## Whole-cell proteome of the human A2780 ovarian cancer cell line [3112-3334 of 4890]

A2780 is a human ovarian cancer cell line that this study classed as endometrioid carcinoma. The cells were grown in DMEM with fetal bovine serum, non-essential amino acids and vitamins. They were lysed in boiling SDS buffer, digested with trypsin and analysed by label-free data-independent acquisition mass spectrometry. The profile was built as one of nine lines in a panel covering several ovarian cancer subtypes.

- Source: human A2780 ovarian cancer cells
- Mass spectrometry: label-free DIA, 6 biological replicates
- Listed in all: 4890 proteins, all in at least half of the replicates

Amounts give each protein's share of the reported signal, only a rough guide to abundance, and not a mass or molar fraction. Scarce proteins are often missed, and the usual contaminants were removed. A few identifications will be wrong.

- TOR1A — 33 ppm
- PEF1 — 33 ppm
- EPB41L2 — 33 ppm
- UBE2S — 33 ppm
- ORC5 — 33 ppm
- ARPC1A — 33 ppm
- LRRC57 — 33 ppm
- ALKBH2 — 33 ppm
- MAP3K4 — 33 ppm
- VEZT — 33 ppm
- VAC14 — 33 ppm
- POU2F1 — 33 ppm
- NUMB — 33 ppm
- FNBP1 — 33 ppm
- PREPL — 33 ppm
- SMARCAD1 — 32 ppm
- XRN1 — 32 ppm
- DIS3L2 — 32 ppm
- YKT6 — 32 ppm
- RNF114 — 32 ppm
- TRAPPC5 — 32 ppm
- CDIPT — 32 ppm
- EXOC7 — 32 ppm
- DCAKD — 32 ppm
- CHID1 — 32 ppm
- DHX36 — 32 ppm
- NUDT1 — 32 ppm
- MAN2A1 — 32 ppm
- CDC27 — 32 ppm
- ANKZF1 — 32 ppm
- PPP4R2 — 32 ppm
- TRMT5 — 32 ppm
- XAB2 — 32 ppm
- VRK2 — 32 ppm
- ANAPC1 — 32 ppm
- NTMT1 — 32 ppm
- MYEF2 — 32 ppm
- UBA7 — 32 ppm
- COMMD4 — 32 ppm
- DPH5 — 32 ppm
- MTIF2 — 32 ppm
- RFT1 — 32 ppm
- ARMCX3 — 32 ppm
- SEC24B — 32 ppm
- FAM50A — 32 ppm
- GEMIN4 — 32 ppm
- LAMA5 — 32 ppm
- NOP9 — 32 ppm
- ZNF622 — 32 ppm
- MAP2K6 — 32 ppm
- PPM1B — 32 ppm
- LPCAT1 — 32 ppm
- LUZP1 — 32 ppm
- PLRG1 — 32 ppm
- DST — 32 ppm
- IFT25 — 32 ppm
- TES — 31 ppm
- GBP5 — 31 ppm
- REEP6 — 31 ppm
- ZFC3H1 — 31 ppm
- KPNA4 — 31 ppm
- USP24 — 31 ppm
- HEATR3 — 31 ppm
- NECTIN2 — 31 ppm
- PRKG1 — 31 ppm
- SCPEP1 — 31 ppm
- FNBP4 — 31 ppm
- NID2 — 31 ppm
- TFB2M — 31 ppm
- KLC2 — 31 ppm
- RALA — 31 ppm
- ITSN1 — 31 ppm
- DGAT1 — 31 ppm
- ENY2 — 31 ppm
- STX6 — 31 ppm
- TMF1 — 31 ppm
- BCKDHB — 31 ppm
- LARP4 — 31 ppm
- POFUT1 — 31 ppm
- CCDC25 — 31 ppm
- SIL1 — 31 ppm
- MPRIP — 31 ppm
- STUB1 — 31 ppm
- COASY — 31 ppm
- Uncharacterized protein FLJ45252 (Q6ZSR9) — 31 ppm
- BRD3 — 31 ppm
- LDB1 — 31 ppm
- SERPINB5 — 31 ppm
- CORO1A — 31 ppm
- TDP2 — 31 ppm
- MARCHF5 — 31 ppm
- KIF1C/KIF1B/KIF1A — 31 ppm
- TASOR — 31 ppm
- PUDP — 31 ppm
- BAIAP2L1 — 31 ppm
- SDHC — 31 ppm
- CHAF1B — 31 ppm
- HSD17B12 — 31 ppm
- EMC7 — 31 ppm
- COQ8A — 31 ppm
- PPIP5K2 — 31 ppm
- AFAP1L2 — 31 ppm
- MPZL1 — 31 ppm
- ILVBL — 30 ppm
- ACBD6 — 30 ppm
- RIGI — 30 ppm
- IPO8 — 30 ppm
- DERA — 30 ppm
- NCAPD3 — 30 ppm
- EIF4ENIF1 — 30 ppm
- RXRB — 30 ppm
- GUSB — 30 ppm
- CGN — 30 ppm
- NDUFA7 — 30 ppm
- ARF5 — 30 ppm
- APIP — 30 ppm
- PDLIM5 — 30 ppm
- CWC15 — 30 ppm
- UTP11 — 30 ppm
- ACTR1A — 30 ppm
- SCAMP1 — 30 ppm
- PPP2R5A — 30 ppm
- MTR — 30 ppm
- GOLIM4 — 30 ppm
- COL26A1 — 30 ppm
- MGAT1 — 30 ppm
- SUN1 — 30 ppm
- RP2 — 30 ppm
- FAHD2A — 30 ppm
- FOXRED1 — 30 ppm
- DCK — 30 ppm
- PDIA5 — 30 ppm
- ATP6V1D — 30 ppm
- POLR3C — 30 ppm
- ZDHHC20 — 30 ppm
- RHOG — 30 ppm
- DLGAP5 — 30 ppm
- HSBP1 — 30 ppm
- NUDCD3 — 30 ppm
- EML1 — 30 ppm
- FTSJ1 — 30 ppm
- CMSS1 — 30 ppm
- RTKN — 30 ppm
- HIF1AN — 30 ppm
- STX10 — 30 ppm
- GUK1 — 30 ppm
- BID — 30 ppm
- SMARCA2/SMARCA4 — 30 ppm
- NOC4L — 30 ppm
- COG2 — 30 ppm
- DMAC1 — 30 ppm
- PRCP — 30 ppm
- MRPS18B — 30 ppm
- TMLHE — 30 ppm
- TMEM30A — 30 ppm
- EPHA2 — 30 ppm
- KIFBP — 30 ppm
- NCBP3 — 30 ppm
- YTHDC1 — 30 ppm
- BRK1 — 30 ppm
- LRRC20 — 30 ppm
- NARS2 — 30 ppm
- SMYD3 — 30 ppm
- DPY19L1 — 30 ppm
- CIP2A — 30 ppm
- RNASEH2B — 30 ppm
- SLK — 29 ppm
- AGPAT5 — 29 ppm
- PIGK — 29 ppm
- WDR4 — 29 ppm
- PPP1R10 — 29 ppm
- HKDC1 — 29 ppm
- GNPDA2 — 29 ppm
- DPCD — 29 ppm
- NUCKS1 — 29 ppm
- GPALPP1 — 29 ppm
- DCAF8 — 29 ppm
- ARIH2 — 29 ppm
- MCU — 29 ppm
- MCRIP1 — 29 ppm
- PARP9 — 29 ppm
- TTI2 — 29 ppm
- INTS11 — 29 ppm
- SRBD1 — 29 ppm
- RFC1 — 29 ppm
- GSTZ1 — 29 ppm
- MTPAP — 29 ppm
- IFIT3 — 29 ppm
- CDYL — 29 ppm
- WDR74 — 29 ppm
- CWC27 — 29 ppm
- PM20D2 — 29 ppm
- TXNDC9 — 29 ppm
- SHPK — 29 ppm
- POLR2C — 29 ppm
- DHX57 — 29 ppm
- RAB35 — 29 ppm
- ADO — 29 ppm
- RNF181 — 29 ppm
- GTF2H2/GTF2H2C — 29 ppm
- TAB1 — 29 ppm
- EPHA3 — 29 ppm
- WFS1 — 29 ppm
- PALLD — 29 ppm
- KANK2 — 29 ppm
- S100A2 — 29 ppm
- PPM1F — 29 ppm
- FRYL — 29 ppm
- FBXL18 — 29 ppm
- NT5DC1 — 29 ppm
- ECHDC1 — 29 ppm
- YY1 — 29 ppm
- MSI2 — 29 ppm
- NME4 — 29 ppm
- C11orf54 — 29 ppm
- VPS11 — 29 ppm
- KDSR — 29 ppm
- PHLDB1 — 29 ppm
- NAA20 — 29 ppm
- POFUT2 — 29 ppm
- B4GALT1 — 29 ppm
- STX4 — 29 ppm
- BNIP3L — 28 ppm